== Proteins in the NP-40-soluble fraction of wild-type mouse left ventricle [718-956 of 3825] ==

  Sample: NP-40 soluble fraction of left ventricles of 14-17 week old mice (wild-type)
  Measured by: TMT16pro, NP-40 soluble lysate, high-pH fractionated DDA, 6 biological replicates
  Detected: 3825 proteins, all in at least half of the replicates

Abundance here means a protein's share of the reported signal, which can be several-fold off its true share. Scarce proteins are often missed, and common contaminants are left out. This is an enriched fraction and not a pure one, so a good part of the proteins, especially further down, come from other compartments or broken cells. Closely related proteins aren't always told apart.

{"rank": 718, "gene": "Gpx4", "protein": "Phospholipid hydroperoxide glutathione peroxidase GPX4", "share (ppm)": 220}
{"rank": 719, "gene": "Prkca", "protein": "Protein kinase C alpha type", "share (ppm)": 220}
{"rank": 720, "gene": "Clpx", "protein": "ATP-dependent clpX-like chaperone, mitochondrial", "share (ppm)": 220}
{"rank": 721, "gene": "Actr2", "protein": "Actin-related protein 2", "share (ppm)": 220}
{"rank": 722, "gene": "Dap3", "protein": "Small ribosomal subunit protein mS29", "share (ppm)": 220}
{"rank": 723, "gene": "Mapt", "protein": "Microtubule-associated protein tau", "share (ppm)": 220}
{"rank": 724, "gene": "Ppp1r12a", "protein": "Protein phosphatase 1 regulatory subunit 12A", "share (ppm)": 220}
{"rank": 725, "gene": "Tbcb", "protein": "Tubulin-folding cofactor B", "share (ppm)": 220}
{"rank": 726, "gene": "Igf2r", "protein": "Cation-independent mannose-6-phosphate receptor", "share (ppm)": 220}
{"rank": 727, "gene": "Csde1", "protein": "Cold shock domain-containing protein E1", "share (ppm)": 220}
{"rank": 728, "gene": "Arcn1", "protein": "Coatomer subunit delta", "share (ppm)": 220}
{"rank": 729, "gene": "Nt5dc3", "protein": "5'-nucleotidase domain-containing protein 3", "share (ppm)": 220}
{"rank": 730, "gene": "Hyou1", "protein": "Hypoxia up-regulated protein 1", "share (ppm)": 220}
{"rank": 731, "gene": "Rpl30", "protein": "Large ribosomal subunit protein eL30", "share (ppm)": 220}
{"rank": 732, "gene": "Eif2s2", "protein": "Eukaryotic translation initiation factor 2 subunit 2", "share (ppm)": 220}
{"rank": 733, "gene": "Acsf2", "protein": "Medium-chain acyl-CoA ligase ACSF2, mitochondrial", "share (ppm)": 220}
{"rank": 734, "gene": "Akr1b10", "protein": "Aldo-keto reductase family 1, member B10 (aldose reductase)", "share (ppm)": 210}
{"rank": 735, "gene": "Smc3", "protein": "Structural maintenance of chromosomes protein 3", "share (ppm)": 210}
{"rank": 736, "gene": "Cars2", "protein": "Probable cysteine--tRNA ligase, mitochondrial", "share (ppm)": 210}
{"rank": 737, "gene": "Serpinb6b", "protein": "NK13", "share (ppm)": 210}
{"rank": 738, "gene": "Coro1b", "protein": "Coronin-1B", "share (ppm)": 210}
{"rank": 739, "gene": "Eif3i", "protein": "Eukaryotic translation initiation factor 3 subunit I", "share (ppm)": 210}
{"rank": 740, "gene": "Ide", "protein": "Insulin-degrading enzyme", "share (ppm)": 210}
{"rank": 741, "gene": "Copg1", "protein": "Coatomer subunit gamma-1", "share (ppm)": 210}
{"rank": 742, "gene": "Hsph1", "protein": "Heat shock protein 105 kDa", "share (ppm)": 210}
{"rank": 743, "gene": "Psmb6", "protein": "Proteasome subunit beta type-6", "share (ppm)": 210}
{"rank": 744, "gene": "Rps20", "protein": "Small ribosomal subunit protein uS10", "share (ppm)": 210}
{"rank": 745, "gene": "Nmt1", "protein": "Glycylpeptide N-tetradecanoyltransferase 1", "share (ppm)": 210}
{"rank": 746, "gene": "Cap2", "protein": "Adenylyl cyclase-associated protein 2", "share (ppm)": 210}
{"rank": 747, "gene": "Opa3", "protein": "Optic atrophy 3 protein homolog", "share (ppm)": 210}
{"rank": 748, "gene": "Prep", "protein": "Prolyl endopeptidase", "share (ppm)": 210}
{"rank": 749, "gene": "Gsta4", "protein": "Glutathione S-transferase A4", "share (ppm)": 210}
{"rank": 750, "gene": "Eif3l", "protein": "Eukaryotic translation initiation factor 3 subunit L", "share (ppm)": 210}
{"rank": 751, "gene": "Naa15", "protein": "N-alpha-acetyltransferase 15, NatA auxiliary subunit", "share (ppm)": 210}
{"rank": 752, "gene": "Smtn", "protein": "Smoothelin", "share (ppm)": 210}
{"rank": 753, "gene": "Pfn1", "protein": "Profilin-1", "share (ppm)": 210}
{"rank": 754, "gene": "Mat2a", "protein": "S-adenosylmethionine synthase isoform type-2", "share (ppm)": 210}
{"rank": 755, "gene": "Rps10", "protein": "Small ribosomal subunit protein eS10", "share (ppm)": 210}
{"rank": 756, "gene": "Hp", "protein": "Haptoglobin", "share (ppm)": 200}
{"rank": 757, "gene": "Tars1", "protein": "Threonine--tRNA ligase 1, cytoplasmic", "share (ppm)": 200}
{"rank": 758, "gene": "Ubxn4", "protein": "UBX domain-containing protein 4", "share (ppm)": 200}
{"rank": 759, "gene": "Cacna2d1", "protein": "Voltage-dependent calcium channel subunit alpha-2/delta-1", "share (ppm)": 200}
{"rank": 760, "gene": "Vtn", "protein": "Vitronectin", "share (ppm)": 200}
{"rank": 761, "gene": "Eml2", "protein": "Echinoderm microtubule-associated protein-like 2", "share (ppm)": 200}
{"rank": 762, "gene": "Dhrs7", "protein": "Dehydrogenase/reductase SDR family member 7", "share (ppm)": 200}
{"rank": 763, "gene": "Ndufaf4", "protein": "NADH dehydrogenase [ubiquinone] 1 alpha subcomplex assembly factor 4", "share (ppm)": 200}
{"rank": 764, "gene": "Gspt1", "protein": "Eukaryotic peptide chain release factor GTP-binding subunit ERF3A", "share (ppm)": 200}
{"rank": 765, "gene": "Ppm1a", "protein": "Protein phosphatase 1A", "share (ppm)": 200}
{"rank": 766, "gene": "Metap2", "protein": "Methionine aminopeptidase 2", "share (ppm)": 200}
{"rank": 767, "gene": "Smc1a", "protein": "Structural maintenance of chromosomes protein 1A", "share (ppm)": 200}
{"rank": 768, "gene": "Cbr2", "protein": "Carbonyl reductase [NADPH] 2", "share (ppm)": 200}
{"rank": 769, "gene": "Hhatl", "protein": "Protein-cysteine N-palmitoyltransferase HHAT-like protein", "share (ppm)": 200}
{"rank": 770, "gene": "Ctsb", "protein": "Cathepsin B", "share (ppm)": 200}
{"rank": 771, "gene": "Bpgm", "protein": "Bisphosphoglycerate mutase", "share (ppm)": 200}
{"rank": 772, "gene": "Ak3", "protein": "GTP:AMP phosphotransferase AK3, mitochondrial", "share (ppm)": 200}
{"rank": 773, "gene": "Rab14", "protein": "Ras-related protein Rab-14", "share (ppm)": 200}
{"rank": 774, "gene": "Matr3", "protein": "Matrin-3", "share (ppm)": 200}
{"rank": 775, "gene": "Npm1", "protein": "Nucleophosmin", "share (ppm)": 200}
{"rank": 776, "gene": "Cox6c", "protein": "Cytochrome c oxidase subunit 6C", "share (ppm)": 190}
{"rank": 777, "gene": "Abcf1", "protein": "ATP-binding cassette sub-family F member 1", "share (ppm)": 190}
{"rank": 778, "gene": "Nomo1", "protein": "BOS complex subunit NOMO1", "share (ppm)": 190}
{"rank": 779, "gene": "Me1", "protein": "NADP-dependent malic enzyme", "share (ppm)": 190}
{"rank": 780, "gene": "Epb41", "protein": "Protein 4.1", "share (ppm)": 190}
{"rank": 781, "gene": "Mtch2", "protein": "Mitochondrial carrier homolog 2", "share (ppm)": 190}
{"rank": 782, "gene": "Kif1c", "protein": "Kinesin-like protein KIF1C", "share (ppm)": 190}
{"rank": 783, "gene": "Psmd12", "protein": "26S proteasome non-ATPase regulatory subunit 12", "share (ppm)": 190}
{"rank": 784, "gene": "Igkc", "protein": "Immunoglobulin kappa constant", "share (ppm)": 190}
{"rank": 785, "gene": "Aldh1l2", "protein": "Mitochondrial 10-formyltetrahydrofolate dehydrogenase", "share (ppm)": 190}
{"rank": 786, "gene": "Pmpcb", "protein": "Mitochondrial-processing peptidase subunit beta", "share (ppm)": 190}
{"rank": 787, "gene": "Apob", "protein": "Apolipoprotein B-100", "share (ppm)": 190}
{"rank": 788, "gene": "Msra", "protein": "Mitochondrial peptide methionine sulfoxide reductase", "share (ppm)": 190}
{"rank": 789, "gene": "Gnai2", "protein": "Guanine nucleotide-binding protein G(i) subunit alpha-2", "share (ppm)": 190}
{"rank": 790, "gene": "Sec23ip", "protein": "SEC23-interacting protein", "share (ppm)": 190}
{"rank": 791, "gene": "Fscn1", "protein": "Fascin", "share (ppm)": 190}
{"rank": 792, "gene": "Nedd4", "protein": "E3 ubiquitin-protein ligase NEDD4", "share (ppm)": 190}
{"rank": 793, "gene": "Ubr4", "protein": "E3 ubiquitin-protein ligase UBR4", "share (ppm)": 190}
{"rank": 794, "gene": "Agpat3", "protein": "1-acyl-sn-glycerol-3-phosphate acyltransferase gamma", "share (ppm)": 190}
{"rank": 795, "gene": "Hspa1b", "protein": "Heat shock 70 kDa protein 1B", "share (ppm)": 190}
{"rank": 796, "gene": "Sccpdh", "protein": "Saccharopine dehydrogenase-like oxidoreductase", "share (ppm)": 190}
{"rank": 797, "gene": "Ago2", "protein": "Protein argonaute-2", "share (ppm)": 190}
{"rank": 798, "gene": "Cops3", "protein": "COP9 signalosome complex subunit 3", "share (ppm)": 190}
{"rank": 799, "gene": "Trip10", "protein": "Cdc42-interacting protein 4", "share (ppm)": 190}
{"rank": 800, "gene": "Isoc1", "protein": "Isochorismatase domain-containing protein 1", "share (ppm)": 190}
{"rank": 801, "gene": "Mybbp1a", "protein": "Myb-binding protein 1A", "share (ppm)": 190}
{"rank": 802, "gene": "Psmd6", "protein": "26S proteasome non-ATPase regulatory subunit 6", "share (ppm)": 190}
{"rank": 803, "gene": "Srsf1", "protein": "Serine/arginine-rich splicing factor 1", "share (ppm)": 190}
{"rank": 804, "gene": "Prkaa2", "protein": "5'-AMP-activated protein kinase catalytic subunit alpha-2", "share (ppm)": 190}
{"rank": 805, "gene": "Rpl9", "protein": "Large ribosomal subunit protein uL6", "share (ppm)": 190}
{"rank": 806, "gene": "Oxsr1", "protein": "Serine/threonine-protein kinase OSR1", "share (ppm)": 190}
{"rank": 807, "gene": "Coq9", "protein": "Ubiquinone biosynthesis protein COQ9, mitochondrial", "share (ppm)": 190}
{"rank": 808, "gene": "Txnl1", "protein": "Thioredoxin-like protein 1", "share (ppm)": 190}
{"rank": 809, "gene": "Tmed10", "protein": "Transmembrane emp24 domain-containing protein 10", "share (ppm)": 190}
{"rank": 810, "gene": "Impa2", "protein": "Inositol monophosphatase 2", "share (ppm)": 190}
{"rank": 811, "gene": "Tuba4a", "protein": "Tubulin alpha-4A chain", "share (ppm)": 180}
{"rank": 812, "gene": "Apmap", "protein": "Adipocyte plasma membrane-associated protein", "share (ppm)": 180}
{"rank": 813, "gene": "Adrm1", "protein": "Proteasomal ubiquitin receptor ADRM1", "share (ppm)": 180}
{"rank": 814, "gene": "Slc12a7", "protein": "Solute carrier family 12 member 7", "share (ppm)": 180}
{"rank": 815, "gene": "Pnpla8", "protein": "Calcium-independent phospholipase A2-gamma", "share (ppm)": 180}
{"rank": 816, "gene": "Ola1", "protein": "Obg-like ATPase 1", "share (ppm)": 180}
{"rank": 817, "gene": "Mapk3", "protein": "Mitogen-activated protein kinase 3", "share (ppm)": 180}
{"rank": 818, "gene": "Txnrd1", "protein": "Thioredoxin reductase 1, cytoplasmic", "share (ppm)": 180}
{"rank": 819, "gene": "Coro6", "protein": "Coronin-6", "share (ppm)": 180}
{"rank": 820, "gene": "Poldip2", "protein": "Polymerase delta-interacting protein 2", "share (ppm)": 180}
{"rank": 821, "gene": "Snx2", "protein": "Sorting nexin-2", "share (ppm)": 180}
{"rank": 822, "gene": "Fbp2", "protein": "Fructose-1,6-bisphosphatase isozyme 2", "share (ppm)": 180}
{"rank": 823, "gene": "Hmga1", "protein": "High mobility group protein HMG-I/HMG-Y", "share (ppm)": 180}
{"rank": 824, "gene": "C8a", "protein": "Complement component C8 alpha chain", "share (ppm)": 180}
{"rank": 825, "gene": "Hsd17b8", "protein": "(3R)-3-hydroxyacyl-CoA dehydrogenase", "share (ppm)": 180}
{"rank": 826, "gene": "F2", "protein": "Prothrombin", "share (ppm)": 180}
{"rank": 827, "gene": "Mrps15", "protein": "Small ribosomal subunit protein uS15m", "share (ppm)": 180}
{"rank": 828, "gene": "Rpl4", "protein": "Large ribosomal subunit protein uL4", "share (ppm)": 180}
{"rank": 829, "gene": "Atl2", "protein": "Atlastin-2", "share (ppm)": 180}
{"rank": 830, "gene": "Nars1", "protein": "Asparagine--tRNA ligase, cytoplasmic", "share (ppm)": 180}
{"rank": 831, "gene": "Vwa5a", "protein": "von Willebrand factor A domain-containing protein 5A", "share (ppm)": 180}
{"rank": 832, "gene": "Ighv1-42", "protein": "Immunoglobulin heavy variable V1-42", "share (ppm)": 180}
{"rank": 833, "gene": "Tmed4", "protein": "Transmembrane emp24 domain-containing protein 4", "share (ppm)": 180}
{"rank": 834, "gene": "Ran", "protein": "GTP-binding nuclear protein Ran", "share (ppm)": 180}
{"rank": 835, "gene": "Rpl7", "protein": "Large ribosomal subunit protein uL30", "share (ppm)": 180}
{"rank": 836, "gene": "H2ac4", "protein": "Histone H2A type 1-B", "share (ppm)": 180}
{"rank": 837, "gene": "Phb1", "protein": "Prohibitin 1", "share (ppm)": 180}
{"rank": 838, "gene": "Mrps27", "protein": "Small ribosomal subunit protein mS27", "share (ppm)": 180}
{"rank": 839, "gene": "Ilk", "protein": "Scaffold protein ILK", "share (ppm)": 170}
{"rank": 840, "gene": "Amacr", "protein": "Alpha-methylacyl-CoA racemase", "share (ppm)": 170}
{"rank": 841, "gene": "Plaa", "protein": "Phospholipase A-2-activating protein", "share (ppm)": 170}
{"rank": 842, "gene": "Sacm1l", "protein": "Phosphatidylinositol-3-phosphatase SAC1", "share (ppm)": 170}
{"rank": 843, "gene": "Arpc1a", "protein": "Actin-related protein 2/3 complex subunit 1A", "share (ppm)": 170}
{"rank": 844, "gene": "Inpp5a", "protein": "Inositol polyphosphate-5-phosphatase A", "share (ppm)": 170}
{"rank": 845, "gene": "Uggt1", "protein": "UDP-glucose:glycoprotein glucosyltransferase 1", "share (ppm)": 170}
{"rank": 846, "gene": "Afg1l", "protein": "AFG1-like ATPase", "share (ppm)": 170}
{"rank": 847, "gene": "Tnxb", "protein": "Tenascin XB", "share (ppm)": 170}
{"rank": 848, "gene": "Ddx39b", "protein": "Spliceosome RNA helicase Ddx39b", "share (ppm)": 170}
{"rank": 849, "gene": "Rps15a", "protein": "Small ribosomal subunit protein uS8", "share (ppm)": 170}
{"rank": 850, "gene": "Kpna3", "protein": "Importin subunit alpha-4", "share (ppm)": 170}
{"rank": 851, "gene": "Gm10358", "protein": "Glyceraldehyde-3-phosphate dehydrogenase", "share (ppm)": 170}
{"rank": 852, "gene": "Impa1", "protein": "Inositol monophosphatase 1", "share (ppm)": 170}
{"rank": 853, "gene": "Supv3l1", "protein": "ATP-dependent RNA helicase SUPV3L1, mitochondrial", "share (ppm)": 170}
{"rank": 854, "gene": "Rab11b", "protein": "Ras-related protein Rab-11B", "share (ppm)": 170}
{"rank": 855, "gene": "Bpnt1", "protein": "3'(2'),5'-bisphosphate nucleotidase 1", "share (ppm)": 170}
{"rank": 856, "gene": "Gdi1", "protein": "Rab GDP dissociation inhibitor alpha", "share (ppm)": 170}
{"rank": 857, "gene": "Coq3", "protein": "Ubiquinone biosynthesis O-methyltransferase, mitochondrial", "share (ppm)": 170}
{"rank": 858, "gene": "Tardbp", "protein": "TAR DNA-binding protein 43", "share (ppm)": 170}
{"rank": 859, "gene": "Gpt", "protein": "Alanine aminotransferase 1", "share (ppm)": 170}
{"rank": 860, "gene": "Dpysl3", "protein": "Dihydropyrimidinase-related protein 3", "share (ppm)": 170}
{"rank": 861, "gene": "Rpl19", "protein": "Large ribosomal subunit protein eL19", "share (ppm)": 170}
{"rank": 862, "gene": "Hrg", "protein": "Histidine-rich glycoprotein", "share (ppm)": 170}
{"rank": 863, "gene": "Rps6ka3", "protein": "Ribosomal protein S6 kinase alpha-3", "share (ppm)": 170}
{"rank": 864, "gene": "Myo18b", "protein": "Myosin XVIIIb", "share (ppm)": 170}
{"rank": 865, "gene": "Srsf7", "protein": "Serine/arginine-rich splicing factor 7", "share (ppm)": 170}
{"rank": 866, "gene": "Edc4", "protein": "Enhancer of mRNA-decapping protein 4", "share (ppm)": 170}
{"rank": 867, "gene": "Gpld1", "protein": "Phosphatidylinositol-glycan-specific phospholipase D", "share (ppm)": 170}
{"rank": 868, "gene": "Qdpr", "protein": "Dihydropteridine reductase", "share (ppm)": 170}
{"rank": 869, "gene": "Rps17", "protein": "Small ribosomal subunit protein eS17", "share (ppm)": 170}
{"rank": 870, "gene": "Timm50", "protein": "Mitochondrial import inner membrane translocase subunit TIM50", "share (ppm)": 170}
{"rank": 871, "gene": "Eif4g2", "protein": "Eukaryotic translation initiation factor 4 gamma 2", "share (ppm)": 170}
{"rank": 872, "gene": "Cdh13", "protein": "Cadherin-13", "share (ppm)": 170}
{"rank": 873, "gene": "Cyc1", "protein": "Cytochrome c1, heme protein, mitochondrial", "share (ppm)": 170}
{"rank": 874, "gene": "Ipo7", "protein": "Importin-7", "share (ppm)": 170}
{"rank": 875, "gene": "Eif3h", "protein": "Eukaryotic translation initiation factor 3 subunit H", "share (ppm)": 170}
{"rank": 876, "gene": "Sorbs1", "protein": "Sorbin and SH3 domain-containing protein 1", "share (ppm)": 170}
{"rank": 877, "gene": "Ndufa4", "protein": "Cytochrome c oxidase subunit NDUFA4", "share (ppm)": 160}
{"rank": 878, "gene": "Stxbp3", "protein": "Syntaxin-binding protein 3", "share (ppm)": 160}
{"rank": 879, "gene": "Mbp", "protein": "Myelin basic protein", "share (ppm)": 160}
{"rank": 880, "gene": "Tefm", "protein": "Transcription elongation factor, mitochondrial", "share (ppm)": 160}
{"rank": 881, "gene": "Rbm5", "protein": "RNA-binding protein 5", "share (ppm)": 160}
{"rank": 882, "gene": "Gpcpd1", "protein": "Glycerophosphocholine phosphodiesterase GPCPD1", "share (ppm)": 160}
{"rank": 883, "gene": "Rasip1", "protein": "Ras-interacting protein 1", "share (ppm)": 160}
{"rank": 884, "gene": "Lrp1", "protein": "Prolow-density lipoprotein receptor-related protein 1", "share (ppm)": 160}
{"rank": 885, "gene": "U2af2", "protein": "Splicing factor U2AF 65 kDa subunit", "share (ppm)": 160}
{"rank": 886, "gene": "Tpm2", "protein": "Tropomyosin beta chain", "share (ppm)": 160}
{"rank": 887, "gene": "Dpp3", "protein": "Dipeptidyl peptidase 3", "share (ppm)": 160}
{"rank": 888, "gene": "Lman1", "protein": "Protein ERGIC-53", "share (ppm)": 160}
{"rank": 889, "gene": "Cfhr4", "protein": "Complement factor H-related 4", "share (ppm)": 160}
{"rank": 890, "gene": "Rpl15", "protein": "Large ribosomal subunit protein eL15", "share (ppm)": 160}
{"rank": 891, "gene": "Cops2", "protein": "COP9 signalosome complex subunit 2", "share (ppm)": 160}
{"rank": 892, "gene": "Cav3", "protein": "Caveolin-3", "share (ppm)": 160}
{"rank": 893, "gene": "Rabggta", "protein": "Geranylgeranyl transferase type-2 subunit alpha", "share (ppm)": 160}
{"rank": 894, "gene": "Plcb4", "protein": "1-phosphatidylinositol 4,5-bisphosphate phosphodiesterase", "share (ppm)": 160}
{"rank": 895, "gene": "Hspe1", "protein": "10 kDa heat shock protein, mitochondrial", "share (ppm)": 160}
{"rank": 896, "gene": "Smarcc2", "protein": "SWI/SNF complex subunit SMARCC2", "share (ppm)": 160}
{"rank": 897, "gene": "Rock1", "protein": "Rho-associated protein kinase 1", "share (ppm)": 160}
{"rank": 898, "gene": "Gcdh", "protein": "Glutaryl-CoA dehydrogenase, mitochondrial", "share (ppm)": 160}
{"rank": 899, "gene": "Sord", "protein": "Sorbitol dehydrogenase", "share (ppm)": 160}
{"rank": 900, "gene": "Nucks1", "protein": "Nuclear ubiquitous casein and cyclin-dependent kinase substrate 1", "share (ppm)": 160}
{"rank": 901, "gene": "Tfrc", "protein": "Transferrin receptor protein 1", "share (ppm)": 160}
{"rank": 902, "gene": "Papln", "protein": "Papilin", "share (ppm)": 160}
{"rank": 903, "gene": "Gda", "protein": "Guanine deaminase", "share (ppm)": 160}
{"rank": 904, "gene": "Gpc1", "protein": "Glypican-1", "share (ppm)": 160}
{"rank": 905, "gene": "Map2k4", "protein": "Dual specificity mitogen-activated protein kinase kinase 4", "share (ppm)": 160}
{"rank": 906, "gene": "Flad1", "protein": "FAD synthase", "share (ppm)": 160}
{"rank": 907, "gene": "Ap1b1", "protein": "AP-1 complex subunit beta-1", "share (ppm)": 160}
{"rank": 908, "gene": "Erlin2", "protein": "Erlin-2", "share (ppm)": 160}
{"rank": 909, "gene": "Ufd1", "protein": "Ubiquitin recognition factor in ER-associated degradation protein 1", "share (ppm)": 160}
{"rank": 910, "gene": "Ehbp1l1", "protein": "EH domain-binding protein 1-like protein 1", "share (ppm)": 160}
{"rank": 911, "gene": "Tars2", "protein": "Threonine--tRNA ligase, mitochondrial", "share (ppm)": 160}
{"rank": 912, "gene": "Nme3", "protein": "Nucleoside diphosphate kinase 3", "share (ppm)": 160}
{"rank": 913, "gene": "Lonp2", "protein": "Lon protease homolog 2, peroxisomal", "share (ppm)": 160}
{"rank": 914, "gene": "Ttc7b", "protein": "Tetratricopeptide repeat protein 7B", "share (ppm)": 160}
{"rank": 915, "gene": "Srp68", "protein": "Signal recognition particle subunit SRP68", "share (ppm)": 160}
{"rank": 916, "gene": "Dglucy", "protein": "D-glutamate cyclase, mitochondrial", "share (ppm)": 160}
{"rank": 917, "gene": "Rdh14", "protein": "Retinol dehydrogenase 14", "share (ppm)": 160}
{"rank": 918, "gene": "Prxl2b", "protein": "Prostamide/prostaglandin F synthase", "share (ppm)": 160}
{"rank": 919, "gene": "Map2k3", "protein": "Dual specificity mitogen-activated protein kinase kinase 3", "share (ppm)": 160}
{"rank": 920, "gene": "Pank4", "protein": "4'-phosphopantetheine phosphatase", "share (ppm)": 150}
{"rank": 921, "gene": "Rpl23", "protein": "Large ribosomal subunit protein uL14", "share (ppm)": 150}
{"rank": 922, "gene": "Srp72", "protein": "Signal recognition particle subunit SRP72", "share (ppm)": 150}
{"rank": 923, "gene": "Septin9", "protein": "Septin-9", "share (ppm)": 150}
{"rank": 924, "gene": "Arl8b", "protein": "ADP-ribosylation factor-like protein 8B", "share (ppm)": 150}
{"rank": 925, "gene": "Csnk1a1", "protein": "Casein kinase I isoform alpha", "share (ppm)": 150}
{"rank": 926, "gene": "Hip1", "protein": "Huntingtin-interacting protein 1", "share (ppm)": 150}
{"rank": 927, "gene": "Ruvbl2", "protein": "RuvB-like 2", "share (ppm)": 150}
{"rank": 928, "gene": "Golgb1", "protein": "Golgi autoantigen, golgin subfamily b, macrogolgin 1", "share (ppm)": 150}
{"rank": 929, "gene": "Psip1", "protein": "PC4 and SFRS1-interacting protein", "share (ppm)": 150}
{"rank": 930, "gene": "Ap3b1", "protein": "AP-3 complex subunit beta-1", "share (ppm)": 150}
{"rank": 931, "gene": "Reep5", "protein": "Receptor expression-enhancing protein 5", "share (ppm)": 150}
{"rank": 932, "gene": "Col15a1", "protein": "Collagen alpha-1(XV) chain", "share (ppm)": 150}
{"rank": 933, "gene": "Cd9", "protein": "CD9 antigen", "share (ppm)": 150}
{"rank": 934, "gene": "Slc27a1", "protein": "Long-chain fatty acid transport protein 1", "share (ppm)": 150}
{"rank": 935, "gene": "Mpc1", "protein": "Mitochondrial pyruvate carrier 1", "share (ppm)": 150}
{"rank": 936, "gene": "Rnh1", "protein": "Ribonuclease inhibitor", "share (ppm)": 150}
{"rank": 937, "gene": "Eif5b", "protein": "Eukaryotic translation initiation factor 5B", "share (ppm)": 150}
{"rank": 938, "gene": "Nhlrc2", "protein": "NHL repeat-containing protein 2", "share (ppm)": 150}
{"rank": 939, "gene": "Eci1", "protein": "Enoyl-CoA delta isomerase 1, mitochondrial", "share (ppm)": 150}
{"rank": 940, "gene": "Hars1", "protein": "Histidine--tRNA ligase, cytoplasmic", "share (ppm)": 150}
{"rank": 941, "gene": "Pdap1", "protein": "28 kDa heat- and acid-stable phosphoprotein", "share (ppm)": 150}
{"rank": 942, "gene": "Tars3", "protein": "Threonine--tRNA ligase 2, cytoplasmic", "share (ppm)": 150}
{"rank": 943, "gene": "Nup93", "protein": "Nuclear pore complex protein Nup93", "share (ppm)": 150}
{"rank": 944, "gene": "Gstm5", "protein": "Glutathione S-transferase Mu 5", "share (ppm)": 150}
{"rank": 945, "gene": "Gps1", "protein": "COP9 signalosome complex subunit 1", "share (ppm)": 150}
{"rank": 946, "gene": "Hp1bp3", "protein": "Heterochromatin protein 1-binding protein 3", "share (ppm)": 150}
{"rank": 947, "gene": "Bzw1", "protein": "eIF5-mimic protein 2", "share (ppm)": 150}
{"rank": 948, "gene": "Nploc4", "protein": "Nuclear protein localization protein 4 homolog", "share (ppm)": 150}
{"rank": 949, "gene": "Rab1b", "protein": "Ras-related protein Rab-1B", "share (ppm)": 150}
{"rank": 950, "gene": "Ahnak2", "protein": "AHNAK nucleoprotein 2", "share (ppm)": 150}
{"rank": 951, "gene": "Gadd45gip1", "protein": "Large ribosomal subunit protein mL64", "share (ppm)": 150}
{"rank": 952, "gene": "Ca2", "protein": "Carbonic anhydrase 2", "share (ppm)": 150}
{"rank": 953, "gene": "Eif3m", "protein": "Eukaryotic translation initiation factor 3 subunit M", "share (ppm)": 150}
{"rank": 954, "gene": "Ddx6", "protein": "Probable ATP-dependent RNA helicase DDX6", "share (ppm)": 150}
{"rank": 955, "gene": "Gnas", "protein": "Guanine nucleotide-binding protein G(s) subunit alpha isoforms XLas", "share (ppm)": 150}
{"rank": 956, "gene": "Hnrnpl", "protein": "Heterogeneous nuclear ribonucleoprotein L", "share (ppm)": 150}